## Oxylipins in serum of vehicle-treated male C57BL/6J mice kept at room temperature

Male C57BL/6J mice were injected intraperitoneally with DMSO vehicle and kept at 22 °C for 4 hours. Blood was then taken by cardiac puncture and allowed to clot, and the serum was extracted for oxidized fatty acid mediators (oxylipins). These mice are the room-temperature reference for a study of how cold exposure releases products of 12-lipoxygenase, an enzyme that oxygenates arachidonic and other polyunsaturated fatty acids, into the circulation.

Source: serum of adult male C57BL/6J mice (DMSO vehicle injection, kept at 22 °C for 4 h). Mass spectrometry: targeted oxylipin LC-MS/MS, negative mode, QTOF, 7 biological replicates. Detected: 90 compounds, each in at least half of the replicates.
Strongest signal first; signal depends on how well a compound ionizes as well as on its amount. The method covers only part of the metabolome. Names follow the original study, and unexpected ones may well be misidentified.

| rank | name |
| --- | --- |
| 1 | 12(13)-EpOME |
| 2 | 12,13-DiHOME |
| 3 | 9,10-DiHOME |
| 4 | 12-HEPE |
| 5 | 9-HODE |
| 6 | 12-HETE |
| 7 | TXB2 |
| 8 | 14-HDHA |
| 9 | 13-HODE |
| 10 | 15-HETrE |
| 11 | 9-HOTrE |
| 12 | 13-OxoODE |
| 13 | 9-HETE |
| 14 | 9-HEPE |
| 15 | 9-OxoODE |
| 16 | 10-HDHA |
| 17 | 9(10)-EpOME |
| 18 | 17,18-DiHETE |
| 19 | LTB4 |
| 20 | 11-HETE |
| 21 | 5-HETE |
| 22 | 19(20)-EpDPE |
| 23 | 19,20-DiHDPA |
| 24 | 11-HDHA |
| 25 | 16(17)-EpDPE |
| 26 | 15-OxoETE |
| 27 | 14,15-DiHETrE |
| 28 | 8-HDHA |
| 29 | 11,12-DiHETrE |
| 30 | 8,9-DiHETrE |
| 31 | Tetranor-12-HETE |
| 32 | 5-HEPE |
| 33 | 13-HOTrE |
| 34 | 14(15)-EpETE |
| 35 | 5,6-DiHETrE |
| 36 | 14,15-EET |
| 37 | 17(18)-EpETE |
| 38 | 12-OxoETE |
| 39 | 4-HDHA |
| 40 | 13-HDHA |
| 41 | 15-HETE |
| 42 | 11-HEPE |
| 43 | 8-HETE |
| 44 | Hepoxilin A3 |
| 45 | 8-HETrE |
| 46 | 5,6-DiHETE |
| 47 | 8-HEPE |
| 48 | PGF1a |
| 49 | 16-HDHA |
| 50 | 20-HDHA |
| 51 | 18-HETE |
| 52 | 15-HEPE |
| 53 | 5-HETrE |
| 54 | 13,14-dihydro-15-keto-PGE2 |
| 55 | 5-OxoETE |
| 56 | 7-HDHA |
| 57 | PGF2a |
| 58 | PGE2 or PGD2 |
| 59 | 17-HDHA |
| 60 | PGD2 |
| 61 | PD1 |
| 62 | 18-HEPE |
| 63 | 12-Oxo-LTB4 |
| 64 | delta12-PGJ2 |
| 65 | TXB3 |
| 66 | 5-iPF2a-VI |
| 67 | 8-iso-PGF2a |
| 68 | 17-HETE |
| 69 | PGA2 or PGJ2 |
| 70 | 6-keto-PGF1a |
| 71 | 14,15-DiHETE |
| 72 | PGE1 or PGD1 |
| 73 | 16-HETE |
| 74 | Bicyclo-PGE2 |
| 75 | 11,12-EET |
| 76 | 13,14-dihydro-15-keto-PGD2 |
| 77 | 20-HETE |
| 78 | 13,14-dihydro-15-keto-PGF2a |
| 79 | 13,14-Dihydro-15-keto-PGA2 |
| 80 | 11beta-PGF2a or PGF2b |
| 81 | RvD2 |
| 82 | PGB2 |
| 83 | PGA1 |
| 84 | LXA4 |
| 85 | PGD3 or PGE3 |
| 86 | 15-Deoxy-PGD2 |
| 87 | 15-keto-PGF2a |
| 88 | 20-carboxy-LTB4 |
| 89 | 5,15-DiHETE |
| 90 | 5,6-EET |

Platelets produce 12-HETE, 12-HEPE and TXB2 during clotting, so serum levels partly reflect ex vivo synthesis rather than circulating amounts alone.